Title: Ywhag – 14-3-3 protein gamma, Rattus norvegicus

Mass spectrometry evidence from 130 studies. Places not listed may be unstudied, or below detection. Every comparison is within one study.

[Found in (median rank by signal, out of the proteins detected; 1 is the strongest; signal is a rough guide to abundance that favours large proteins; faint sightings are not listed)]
- cerebral cortex: rank 16 of 3900 (1 study)
- INS-1 cells: rank 35 of 5000 (1 study)
- cortical neurons: rank 32 of 3300 (2 studies, 12 to 52)
- spinal dorsal horn: rank 23 of 1700 (1 study)
- nucleus accumbens: rank 56 of 5900 (2 studies, 5 to 110)
- medial prefrontal cortex: rank 52 of 4500 (1 study)
- spinal cord: rank 60 of 5500 (4 studies, 26 to 140)
- cerebellum molecular layer: rank 58 of 5100 (1 study)
- cultured neuronal cells: rank 68 of 6300 (1 study)
- trigeminal ganglion: rank 67 of 4800 (1 study)
- cerebellar white matter: rank 72 of 4900 (1 study)
- brain: rank 62 of 3200 (9 studies, middle half 45 to 100)
- neocortex: rank 68 of 3300 (1 study)
- hippocampus: rank 80 of 4000 (11 studies, middle half 59 to 92)
- visual cortex: rank 58 of 1900 (1 study)
- INS-1 832/13 cells: rank 82 of 3200 (1 study)
- bone marrow mesenchymal stromal cells: rank 150 of 7300 (1 study)
- glomerulus: rank 140 of 6200 (1 study)
- liver microtissues: rank 65 of 880 (1 study)
- retina: rank 52 of 520 (2 studies, 34 to 70)
- medial amygdala: rank 150 of 4500 (1 study)
- PC12 cells: rank 140 of 3600 (3 studies, 60 to 270)
- skeletal muscle: rank 120 of 2600 (2 studies, 75 to 170)
- cochlea: rank 110 of 2000 (1 study)
- ovary: rank 130 of 2400 (1 study)
- lateral septum: rank 190 of 3800 (1 study)
- NR8383 cells: rank 190 of 3700 (2 studies, 120 to 270)
- frontal cortex: rank 240 of 5800 (2 studies, 50 to 440)
- neurointermediate lobe of pituitary: rank 280 of 7400 (2 studies)
- right atrium: rank 270 of 5700 (1 study)
- kidney tubules: rank 290 of 5900 (1 study)
- INS-1E cells: rank 320 of 6300 (2 studies, 65 to 570)
- plantaris muscle: rank 140 of 1100 (1 study)
- left ventricle: rank 310 of 5400 (1 study)
- tibialis anterior muscle: rank 110 of 640 (1 study)
- left atrium: rank 330 of 5600 (1 study)
- muscle: rank 170 of 1400 (1 study)
- gastrocnemius muscle: rank 97 of 400 (1 study)
- heart left ventricle: rank 300 of 3300 (5 studies, 260 to 380)
- primary hepatocytes: rank 250 of 2200 (1 study)
- heart: rank 250 of 2100 (13 studies, middle half 200 to 350)
- lung: rank 390 of 5100 (3 studies, 64 to 760)
- right ventricle: rank 330 of 3200 (2 studies, 280 to 370)
- bronchoalveolar lavage fluid: rank 130 of 470 (1 study)
- cardiac fibroblasts: rank 310 of 2800 (1 study)
- heart primordium: rank 510 of 7200 (1 study)
- heart ventricle: rank 290 of 2100 (1 study)
- oligodendrocyte precursor cells: rank 390 of 3400 (1 study)
- primitive heart tube: rank 580 of 7100 (1 study)
- C6 cells: rank 230 of 1100 (2 studies, 180 to 270)
- cardiomyocytes: rank 430 of 3500 (4 studies, 150 to 1400)
- spleen: rank 380 of 2600 (1 study)
- periodontal ligament: rank 190 of 600 (1 study)
- NR8383 macrophages: rank 300 of 1300 (1 study)
- liver: rank 500 of 3300 (13 studies, middle half 480 to 780)
- cardiomyocyte-neuron co-culture: rank 450 of 2500 (1 study)
- kidney: rank 570 of 4000 (6 studies, 140 to 800)
- RCS cells: rank 530 of 3400 (1 study)
- astrocytes: rank 460 of 2200 (2 studies, 130 to 790)
- colon: rank 440 of 1800 (1 study)
- atrial cardiomyocytes: rank 680 of 4400 (1 study)
- testis: rank 560 of 3000 (4 studies, 96 to 790)
- ependymal cells: rank 360 of 1100 (1 study)
- urine: rank 530 of 1900 (1 study)
- thymus: rank 840 of 3800 (1 study)
- submandibular gland: rank 940 of 4700 (1 study)
- cerebrospinal fluid: rank 390 of 730 (2 studies, 320 to 460)
- Sertoli cells: rank 980 of 4400 (1 study)
- spermatocytes: rank 1000 of 4300 (1 study)
- R28 cells: rank 1200 of 4200 (1 study)
- spermatids: rank 1300 of 4200 (1 study)

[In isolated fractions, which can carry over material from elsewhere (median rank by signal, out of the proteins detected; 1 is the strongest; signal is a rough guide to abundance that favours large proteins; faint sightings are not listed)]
- INS-1E cells, cytoplasm: rank 58 of 6800 (1 study)
- hippocampus, synaptoneurosomes: rank 67 of 3800 (1 study)
- hippocampus, synaptosomes: rank 99 of 2100 (1 study)
- precision-cut lung slices, culture medium: rank 34 of 220 (1 study)
- neonatal ventricular myocytes, culture medium: rank 58 of 620 (1 study)
- PC12 cells, culture medium: rank 120 of 1600 (2 studies, 37 to 190)
- NR8383 cells, culture medium: rank 66 of 450 (1 study)
- INS-1E cells, nucleus: rank 340 of 9300 (1 study)
- cultured neurons, membranes: rank 180 of 2300 (1 study)
- NR8383 macrophages, culture medium: rank 92 of 540 (1 study)
- C6 cells, culture medium: rank 100 of 630 (1 study)
- prefrontal cortex, cytosol: rank 140 of 1200 (2 studies)
- prefrontal cortex, non-synaptic mitochondria: rank 140 of 960 (1 study)
- BxPC-3 cells, extracellular vesicles (Homo sapiens with Rattus norvegicus): rank 150 of 960 (1 study)
- striatum, membranes: rank 230 of 2400 (1 study)
- cultured neuronal cells, culture medium: rank 260 of 2900 (1 study)
- prefrontal cortex, synaptosol: rank 150 of 850 (1 study)
- right ventricle, mitochondria: rank 270 of 2500 (1 study)
- INS-1E cells, membranes: rank 550 of 9300 (1 study)
- juxtamedullary renal cortex, depleted of abundant proteins: rank 230 of 1500 (1 study)
- outer renal cortex, depleted of abundant proteins: rank 240 of 1500 (1 study)
- frontal cortex, synaptosomes: rank 580 of 6700 (1 study)
- prefrontal cortex, synaptosomes: rank 370 of 1800 (1 study)
- brain, synaptic vesicles: rank 550 of 2300 (2 studies, 160 to 940)
- liver, microsomes: rank 1500 of 5400 (1 study)

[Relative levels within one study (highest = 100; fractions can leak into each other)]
- brain 100, skeletal muscle 51, heart 18, lung 13, down to testis 6
- skeletal muscle 100, lung 57, kidney 44, testis 36
- brain 100, kidney 17, liver 17, testis 17
- fractions of INS-1E cells: cytoplasm 100, whole 46, nucleus 24, membranes 9

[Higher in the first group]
- 7-day myotubes vs undifferentiated myoblasts — membrane-enriched fraction of rat L6 myoblast cell line differentiated into myotubes — 1.9x (n=3)

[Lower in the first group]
- MCAO with 14 days reperfusion vs sham — right cerebral cortex of adult rats — 1.6x (n=4)

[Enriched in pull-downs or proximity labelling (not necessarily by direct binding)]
- PDE3A1-mCherry pull-down vs mCherry alone — RFP-Trap pull-downs from neonatal rat ventricular myocytes — 5.8x (n=3)
- PDE3A2-mCherry pull-down vs mCherry alone — RFP-Trap pull-downs from neonatal rat ventricular myocytes — 8.8x (n=3)

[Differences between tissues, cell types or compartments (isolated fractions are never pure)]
- synaptic vesicle fraction vs synaptosome fraction — Rattus norvegicus brain — 4.7x lower (n=3)
- brain vs liver — Rattus norvegicus — 5.7x higher (n=3)
- defect callus with scaffold vs contralateral bone, diabetic rats, 21 days — femoral bone tissue of rats — 1.4x higher (n=4)
- cytoplasm vs total lysate — Rattus norvegicus INS-1E cells — 1.6x higher (n=3)
- membrane fraction vs total lysate — Rattus norvegicus INS-1E cells — 6.2x lower (n=3)
- nucleus vs total lysate — Rattus norvegicus INS-1E cells — 2x lower (n=3)
- liver vs brain — Rattus norvegicus — 9.2x lower (n=8, technical repeats)
- skeletal muscle vs liver, both fresh frozen — Rattus norvegicus — 4.5x higher (n=4)
- skeletal muscle vs heart — Rattus norvegicus — 3.5x higher (n=8, technical repeats)
- leg muscle vs kidney — Rattus norvegicus — 2.5x higher (n=4)